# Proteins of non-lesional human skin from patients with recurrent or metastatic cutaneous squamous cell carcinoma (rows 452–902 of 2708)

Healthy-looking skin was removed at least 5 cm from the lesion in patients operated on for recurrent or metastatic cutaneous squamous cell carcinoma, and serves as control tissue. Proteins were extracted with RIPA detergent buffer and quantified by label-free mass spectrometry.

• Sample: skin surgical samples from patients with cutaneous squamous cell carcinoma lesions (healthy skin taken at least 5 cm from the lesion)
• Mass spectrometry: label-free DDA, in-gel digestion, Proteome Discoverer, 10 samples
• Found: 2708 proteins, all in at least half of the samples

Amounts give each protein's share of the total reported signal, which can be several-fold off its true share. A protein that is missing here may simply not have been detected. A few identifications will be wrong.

• CKB: 140 ppm
• ALDOC: 140 ppm
• ME1: 140 ppm
• HRG: 140 ppm
• RPN2: 140 ppm
• PRDX3: 140 ppm
• KRT8: 140 ppm
• ITGB1: 140 ppm
• RAB14: 140 ppm
• RPL13A: 140 ppm
• SPTBN2: 140 ppm
• IGKV3-20: 140 ppm
• PSMA5: 140 ppm
• SEC31A: 140 ppm
• COPB1: 140 ppm
• H2AZ2: 140 ppm
• SAMHD1: 140 ppm
• IGKV3D-11: 140 ppm
• USP5: 140 ppm
• HNRNPUL2-BSCL2: 130 ppm
• EVPL: 130 ppm
• ANXA7: 130 ppm
• SDHA: 130 ppm
• SEPTIN7: 130 ppm
• YWHAH: 130 ppm
• RPS5: 130 ppm
• C4BPA: 130 ppm
• SEPTIN9: 130 ppm
• GLOD4: 130 ppm
• SLC25A11: 130 ppm
• IGKV1D-33: 130 ppm
• CAPZA1: 130 ppm
• ANXA11: 130 ppm
• HNRNPM: 130 ppm
• RPL22: 130 ppm
• TMEM43: 130 ppm
• EIF3C: 130 ppm
• ATP6V1A: 130 ppm
• IMMT: 130 ppm
• MACROH2A1: 130 ppm
• ESYT1: 130 ppm
• CALM3: 130 ppm
• CORO1A: 130 ppm
• CAVIN1: 130 ppm
• GGCT: 130 ppm
• ARPC3: 130 ppm
• ETFB: 130 ppm
• FBLN1: 130 ppm
• PLIN3: 130 ppm
• EEF1B2: 130 ppm
• GOT1: 130 ppm
• CRYZ: 120 ppm
• EIF2S1: 120 ppm
• COX4I1: 120 ppm
• PRPS2: 120 ppm
• SPTA1: 120 ppm
• RPS14: 120 ppm
• H2BC21: 120 ppm
• GNAI2: 120 ppm
• FHL1: 120 ppm
• CD9: 120 ppm
• RPS4X: 120 ppm
• FH: 120 ppm
• OGDH: 120 ppm
• SQOR: 120 ppm
• TECR: 120 ppm
• HNRNPD: 120 ppm
• DSTN: 120 ppm
• MTHFD1: 120 ppm
• CYB5R1: 120 ppm
• COL18A1: 120 ppm
• RPS19: 120 ppm
• GBP1: 110 ppm
• EIF2S3: 110 ppm
• PSMD3: 110 ppm
• SERPINB12: 110 ppm
• EEA1: 110 ppm
• RARS1: 110 ppm
• GPNMB: 110 ppm
• GRHPR: 110 ppm
• RPL15: 110 ppm
• VDAC3: 110 ppm
• SRRM1: 110 ppm
• PGLS: 110 ppm
• LAMP1: 110 ppm
• TCP1: 110 ppm
• ECHS1: 110 ppm
• ASPN: 110 ppm
• KTN1: 110 ppm
• H1-5: 110 ppm, found in 9 of 10
• CAPN2: 110 ppm
• AKR7A2: 110 ppm
• PSMD6: 110 ppm
• HSD17B4: 110 ppm
• HEXB: 110 ppm
• HADH: 110 ppm
• ALDH3A1: 110 ppm
• WARS1: 110 ppm
• CST6: 110 ppm
• OLFML1: 110 ppm
• SARS1: 110 ppm
• HIBCH: 110 ppm
• RPL27A: 110 ppm
• METTL7A: 110 ppm
• COL6A6: 110 ppm
• TXNDC5: 110 ppm
• CLEC3B: 110 ppm
• ASPH: 110 ppm
• ATP5PB: 110 ppm
• AK3: 110 ppm
• GM2A: 110 ppm
• CDC42: 110 ppm
• S100A4: 110 ppm
• TCHH: 110 ppm
• RPS6: 110 ppm
• UBE2N: 110 ppm
• CTSB: 110 ppm
• PSME2: 110 ppm
• ASS1: 100 ppm
• H2AC20: 100 ppm
• CTNND1: 100 ppm
• PEPD: 100 ppm
• SYNCRIP: 100 ppm
• VCAN: 100 ppm
• ACTA2: 100 ppm
• PTBP1: 100 ppm
• MYH10: 100 ppm
• RPS12: 100 ppm
• IGKV2D-24: 100 ppm
• MGST1: 100 ppm
• EIF3E: 100 ppm
• KCTD12: 100 ppm
• LMAN2: 100 ppm
• VARS1: 99 ppm
• RPL10: 99 ppm
• ABHD14B: 99 ppm
• SYNM: 98 ppm
• SEPTIN11: 98 ppm
• CD109: 98 ppm
• HSD17B10: 97 ppm
• SF3B3: 97 ppm
• DDX1: 97 ppm
• TPR: 96 ppm
• C1QC: 96 ppm
• RPL18A: 95 ppm
• NDRG1: 95 ppm
• RAD23B: 95 ppm
• XPO1: 95 ppm
• ARHGDIB: 95 ppm
• ESD: 94 ppm
• ARHGAP1: 94 ppm
• IVL: 94 ppm
• PYGL: 94 ppm
• RPL14: 94 ppm, found in 9 of 10
• ATP1B3: 94 ppm
• GNB2: 93 ppm
• EPRS1: 93 ppm
• TPT1: 93 ppm
• COL3A1: 92 ppm
• AP2A1: 92 ppm
• FABP4: 92 ppm
• PSMD13: 92 ppm
• RPL26: 92 ppm
• ANP32B: 92 ppm
• Utp12 domain-containing protein (A0A096LPI6): 92 ppm
• RAB2A: 91 ppm
• ACAT2: 91 ppm
• TPP1: 91 ppm
• ARF4: 91 ppm
• CAPZA2: 91 ppm
• SFXN3: 91 ppm
• RPL31: 91 ppm
• PPA1: 90 ppm
• NDUFV1: 90 ppm
• NARS1: 90 ppm
• IGHV3OR16-12: 90 ppm
• SUCLG2: 90 ppm
• RNPEP: 90 ppm
• PRDX4: 90 ppm
• NACA: 90 ppm
• CDH1: 89 ppm
• MT-CO2: 89 ppm
• STAT1: 89 ppm
• ANXA3: 89 ppm
• SERPINB4: 89 ppm
• DDOST: 88 ppm
• PDHB: 88 ppm
• RPL17: 88 ppm
• PDHA1: 88 ppm
• CYCS: 87 ppm
• MYO1D: 87 ppm
• ALDH4A1: 87 ppm
• PCBP2: 86 ppm
• CSE1L: 86 ppm
• SSB: 86 ppm
• DPP3: 86 ppm
• FABP7: 86 ppm
• AK2: 85 ppm
• IARS1: 85 ppm
• PNP: 85 ppm
• PSMD5: 85 ppm
• NDUFS1: 84 ppm
• KRT6B: 84 ppm
• PYCARD: 84 ppm
• COPB2: 83 ppm
• ERAP1: 83 ppm
• PSMC6: 83 ppm
• RPS23: 83 ppm
• AKR1B1: 82 ppm
• GNB1: 82 ppm
• SLC25A1: 82 ppm
• NNT: 82 ppm
• APEX1: 82 ppm
• TRIM28: 81 ppm
• PGAM5: 81 ppm
• APEH: 81 ppm
• ACOT1: 81 ppm
• RPL30: 80 ppm
• SORD: 80 ppm
• Ig-like domain-containing protein (A0A0J9YY99): 80 ppm
• HNRNPR: 80 ppm
• TMED10: 80 ppm
• OTUB1: 80 ppm
• SUCLG1: 80 ppm
• RUVBL1: 80 ppm
• PCYOX1: 79 ppm
• DNM1L: 79 ppm
• RAC1: 79 ppm
• SET: 79 ppm
• TMEM109: 79 ppm
• CCT5: 79 ppm
• SNRPD2: 78 ppm
• H1-0: 78 ppm, found in 9 of 10
• RBMX: 78 ppm
• TUBB4B: 78 ppm
• NDRG2: 77 ppm
• MYH14: 77 ppm
• CPNE3: 77 ppm
• PFKL: 77 ppm
• STAT3: 77 ppm
• SSBP1: 76 ppm
• ARCN1: 76 ppm
• GSDMA: 76 ppm
• CTSC: 76 ppm
• SRSF1: 76 ppm
• CD44: 76 ppm
• CRYAB: 76 ppm
• MYLK: 75 ppm
• PGRMC1: 75 ppm
• UGGT1: 75 ppm
• PODN: 75 ppm
• RNASE4: 75 ppm
• PTK7: 75 ppm
• GPD1: 75 ppm, found in 8 of 10
• ETFA: 75 ppm
• PTPA: 74 ppm
• KIF5B: 73 ppm
• PSAT1: 73 ppm
• ATP6V1B2: 73 ppm
• DBI: 73 ppm
• CSNK1A1: 73 ppm
• CFD: 73 ppm
• NAPA: 72 ppm
• STT3A: 72 ppm
• ARPC1A: 72 ppm
• SERPINB6: 72 ppm
• TSN: 72 ppm
• PML: 72 ppm
• IGHV6-1: 71 ppm
• AFM: 71 ppm
• VWF: 71 ppm
• ACTG1: 71 ppm
• CAPZB: 71 ppm
• CD59: 71 ppm
• FKBP1A: 70 ppm
• MAPK1: 70 ppm
• KHSRP: 70 ppm
• CYC1: 70 ppm
• KRT80: 70 ppm
• GSR: 70 ppm
• AARS1: 69 ppm
• NIBAN2: 69 ppm
• GSTK1: 69 ppm
• SNRPD1: 69 ppm
• GFUS: 69 ppm
• S100A7: 69 ppm
• HNRNPAB: 68 ppm
• PDCD4: 68 ppm
• DSG3: 68 ppm
• LAMP2: 68 ppm
• PSMB6: 67 ppm
• COX5B: 67 ppm
• CRABP1: 67 ppm
• PPIF: 67 ppm
• CMPK1: 66 ppm
• DDX17: 65 ppm
• ACAD9: 65 ppm
• SHMT2: 65 ppm
• PPP1CA: 65 ppm
• ARF5: 65 ppm
• FBL: 65 ppm
• CTNNB1: 64 ppm
• ITGB4: 64 ppm
• EIF4G1: 64 ppm
• FARSB: 63 ppm
• ATL3: 63 ppm
• SEC61A1: 63 ppm
• DHCR24: 63 ppm
• KRT75: 63 ppm
• RDH11: 63 ppm
• RPL19: 63 ppm
• PSMB4: 62 ppm
• IMPDH2: 62 ppm
• LAMC1: 62 ppm
• QARS1: 62 ppm
• EML2: 62 ppm
• NUTF2: 62 ppm
• AP1G1: 62 ppm
• USO1: 62 ppm
• DSC1: 62 ppm
• DLAT: 62 ppm
• CLIC4: 61 ppm
• GDI1: 61 ppm
• SUMO2: 61 ppm
• SYNGR2: 61 ppm
• C8A: 61 ppm
• GSTT1: 61 ppm
• GLTP: 61 ppm
• IGKV4-1: 61 ppm
• LMAN1: 61 ppm
• COPG1: 60 ppm
• GNAS: 60 ppm
• PAFAH1B1: 60 ppm
• RUVBL2: 60 ppm
• CORO1C: 60 ppm
• APOA2: 60 ppm
• ERP29: 60 ppm
• AKR1C3: 60 ppm
• PLOD1: 60 ppm
• 40S ribosomal protein S17 (H3BNC9): 60 ppm
• CORO1B: 60 ppm
• PRMT1: 59 ppm
• C4B: 59 ppm
• RBP4: 59 ppm
• RPS10: 59 ppm
• FMOD: 59 ppm
• MYADM: 59 ppm
• SLC25A6: 59 ppm
• P3H1: 59 ppm
• ALDH1B1: 58 ppm
• IGHG4: 58 ppm
• ITGA6: 58 ppm
• PSMC1: 58 ppm
• BDH2: 58 ppm
• THY1: 58 ppm
• NBAS: 58 ppm
• DDAH2: 58 ppm
• HDLBP: 58 ppm
• DDX5: 58 ppm
• PGRMC2: 58 ppm
• ALAD: 58 ppm
• BCAP31: 57 ppm
• PSMC4: 57 ppm
• KARS1: 57 ppm
• COTL1: 57 ppm
• PSMC3: 57 ppm
• ORM2: 57 ppm
• ADD1: 57 ppm
• AK1: 57 ppm
• NONO: 57 ppm
• TTLL12: 57 ppm
• DHX15: 56 ppm
• PSMB2: 56 ppm
• SEC22B: 56 ppm
• DHCR7: 56 ppm
• GSTM3: 56 ppm
• FUBP1: 56 ppm
• ARL6IP5: 55 ppm
• NAPRT: 55 ppm
• FERMT3: 55 ppm
• PM20D1: 55 ppm
• TMED9: 55 ppm
• FRY: 55 ppm
• TXNL1: 55 ppm
• UQCRFS1: 54 ppm
• IQGAP2: 54 ppm
• SNRPD3: 54 ppm
• ANK1: 54 ppm
• MACF1: 54 ppm
• FABP9: 54 ppm
• HNRNPH1: 54 ppm
• MATR3: 53 ppm
• SF3B1: 53 ppm
• BZW1: 53 ppm
• EIF3B: 53 ppm
• RPL34: 53 ppm, found in 9 of 10
• MYDGF: 53 ppm
• IGLV7-46: 53 ppm
• ALDH6A1: 53 ppm
• DYNC1LI1: 53 ppm
• FLG2: 53 ppm
• ASPRV1: 53 ppm
• PAICS: 53 ppm
• LETM1: 53 ppm
• SNRNP200: 53 ppm
• PRKAR2A: 52 ppm
• ABCA8: 52 ppm
• BLVRA: 52 ppm
• GPC1: 52 ppm
• YARS1: 52 ppm
• AP1B1: 52 ppm
• ARG1: 52 ppm
• S100A2: 52 ppm
• HNRNPK: 52 ppm
• HARS1: 52 ppm
• DCXR: 52 ppm
• SCARB2: 52 ppm
• CYFIP1: 52 ppm
• RO60: 52 ppm
• DPT: 52 ppm
• CSRP1: 52 ppm
• FBP1: 52 ppm
• SERPINF2: 52 ppm
• GLG1: 51 ppm
• API5: 51 ppm
• HYOU1: 51 ppm
• CDC37: 51 ppm
• PSMD1: 51 ppm
• TSPO: 51 ppm
• HTRA1: 51 ppm
• OLFML3: 51 ppm
• MTCH2: 51 ppm, found in 9 of 10
• TUBB2A: 50 ppm
• MYL12B: 50 ppm
• LRRC59: 50 ppm
• USP14: 50 ppm
• NPEPL1: 50 ppm
• RAB10: 50 ppm
• VPS29: 50 ppm
• NME1-NME2: 50 ppm
• EIF4G2: 50 ppm
• ARPC5: 50 ppm
• HDGF: 50 ppm
• RSU1: 50 ppm
• SERPINA7: 50 ppm
• NSFL1C: 50 ppm
• DDT: 50 ppm
• GPX1: 50 ppm
• RHOG: 49 ppm
• DDX3X: 49 ppm
• PPA2: 49 ppm